**Bos taurus SNX1 Sorting nexin-1**

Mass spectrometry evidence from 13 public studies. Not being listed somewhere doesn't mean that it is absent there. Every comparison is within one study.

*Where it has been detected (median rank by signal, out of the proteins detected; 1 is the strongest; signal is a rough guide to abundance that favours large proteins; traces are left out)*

* kidney  no. 640 of 5200 (1 study)
* testis  no. 780 of 4400 (1 study)
* arcuate nucleus  no. 1100 of 4300 (1 study)
* blastocyst  no. 810 of 2300 (1 study)
* rumen epithelium  no. 1200 of 3000 (1 study)
* anterior pituitary  no. 1500 of 3800 (1 study)
* corpus luteum  no. 1200 of 1700 (1 study)
* cumulus cells  no. 1400 of 2100 (1 study)
* myoblasts  no. 2100 of 4800 (1 study)
* submandibular gland  no. 2100 of 3100 (1 study)
* MDBK cells  no. 2100 of 3100 (1 study)
* MDBK cells (Bos taurus with Caprine alphaherpesvirus 1)  no. 2100 of 3100 (1 study)
* granulosa cells  no. 2700 of 4100 (1 study)

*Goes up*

* heat inactivation after EV depletion vs no heat inactivation — small extracellular vesicles isolated by ultracentrifugation from foetal bovine serum — 3.5x (n=3)
* heat inactivation after EV depletion vs heat inactivation before EV depletion — small extracellular vesicles isolated by ultracentrifugation from foetal bovine serum — 2.3x (n=3)

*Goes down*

* estrous cycle day >18 vs day 13-17 (regression) — corpus luteum of German Fleckvieh dairy cows — 1.8x (n=8)